== Arabidopsis thaliana RPN10, 26S proteasome non-ATPase regulatory subunit 4 homolog [P55034] ==

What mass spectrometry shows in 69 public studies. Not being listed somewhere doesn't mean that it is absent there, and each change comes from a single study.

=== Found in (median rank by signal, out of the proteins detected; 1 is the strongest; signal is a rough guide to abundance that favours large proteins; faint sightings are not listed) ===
  mature pollen | rank 260 of 3700 (1 study)
  cell suspension culture | rank 620 of 4800 (1 study)
  root | rank 640 of 4800 (7 studies, 210 to 1500)
  cultured cells | rank 610 of 3500 (3 studies, 510 to 760)
  whole plant | rank 950 of 4600 (5 studies, 670 to 1200)
  shoot | rank 910 of 4100 (6 studies, 350 to 1600)
  seedling | rank 900 of 3900 (20 studies, middle half 740 to 1100)
  leaf epidermis (Arabidopsis thaliana with Fusarium graminearum) | rank 1000 of 3600 (1 study)
  leaf epidermis | rank 1100 of 3700 (1 study)
  seed | rank 680 of 1400 (3 studies, 450 to 700)
  leaf | rank 930 of 2700 (12 studies, middle half 810 to 1100)
  seedling (Arabidopsis thaliana with Actinacidiphila cocklensis) | rank 920 of 2400 (1 study)
  dry seed | rank 1000 of 2800 (1 study)
  rosette | rank 1100 of 3100 (4 studies, 770 to 1300)
  seedling (Arabidopsis thaliana with Actinacidiphila bryophytorum) | rank 1100 of 2400 (1 study)
  embryo | rank 1200 of 1900 (1 study)

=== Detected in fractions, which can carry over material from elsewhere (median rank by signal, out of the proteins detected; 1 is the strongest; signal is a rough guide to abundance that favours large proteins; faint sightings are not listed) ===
  cultured cells, clathrin-coated vesicles | rank 260 of 3400 (1 study)
  chloroplasts | rank 320 of 3700 (1 study)
  seed, monosomes | rank 630 of 6300 (1 study)
  cell suspension culture, soluble fraction | rank 620 of 6000 (1 study)
  seed, polysomes | rank 720 of 5300 (1 study)
  leaf, membranes | rank 600 of 2600 (1 study)

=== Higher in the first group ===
  gun1-101 clpc1 double mutant (20 days) vs wild type (11 days) [seedlings of Arabidopsis thaliana Col-0]: 1.6-fold (n=3)

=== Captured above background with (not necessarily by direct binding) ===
  K48-linked tetraubiquitin pull-down vs monoubiquitin [pull-downs from leaves of four-week-old Arabidopsis thaliana plants 24 h after inoculation with Pseudomonas syringae pv. maculicola ES4326]: 2.2-fold (n=3)
  PAG1 pull-down vs untagged Col-0 control, both without ATP [affinity purifications from Arabidopsis thaliana seedlings]: 18-fold (n=3)
  RPT4a pull-down vs untagged Col-0 control, both without ATP [affinity purifications from Arabidopsis thaliana seedlings]: 98-fold (n=3)
  RPT4b pull-down vs untagged Col-0 control, both without ATP [affinity purifications from Arabidopsis thaliana seedlings]: 56-fold (n=3)
  PAG1 pull-down vs untagged Col-0 control, both with ATP [affinity purifications from Arabidopsis thaliana seedlings]: 80-fold (n=3)
  RPT4a pull-down vs untagged Col-0 control, both with ATP [affinity purifications from Arabidopsis thaliana seedlings]: 180-fold (n=3)
  3HA-FBW2 pull-down vs Col-0 control [anti-HA immunoprecipitates from Arabidopsis thaliana seedlings]: 8.4-fold (n=4)
  3HA-FBW2 pull-down in ago1-27 mutant vs Col-0 control [anti-HA immunoprecipitates from Arabidopsis thaliana seedlings]: 7.3-fold (n=4)
  AP-3β-GFP pull-down vs GFP alone [anti-GFP pull-downs from 7-day-old Arabidopsis thaliana seedlings expressing AP-3β-GFP vs anti-GFP pull-downs from 7-day-old Arabidopsis thaliana seedlings expressing GFP]: quantified only in AP-3β-GFP (n=2)
  TurboID-ROP6 pull-down vs TurboID-YFP alone, both mock-treated [streptavidin pull-downs from 7-day-old Arabidopsis thaliana seedlings expressing TurboID-Venus-ROP6 vs streptavidin pull-downs from 7-day-old Arabidopsis thaliana seedlings expressing TurboID-YFP]: 3.9-fold (n=3)

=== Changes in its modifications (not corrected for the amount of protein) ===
  K257 ubiquitination (K-ε-GG) (P55034): dexamethasone (10 µM, 6 h, VND7 induction) vs mock, in VND7-VP16-GR line [10-day-old Arabidopsis thaliana seedlings]: 1.9-fold higher (n=4)
  K40 ubiquitination (K-ε-GG) (P55034): dexamethasone (10 µM, 6 h, VND7 induction) vs mock, in VND7-VP16-GR line [10-day-old Arabidopsis thaliana seedlings]: 1.8-fold higher (n=4)
  K57 ubiquitination (K-ε-GG) (P55034): dexamethasone (10 µM, 6 h, VND7 induction) vs mock, in VND7-VP16-GR line [10-day-old Arabidopsis thaliana seedlings]: 1.9-fold higher (n=4)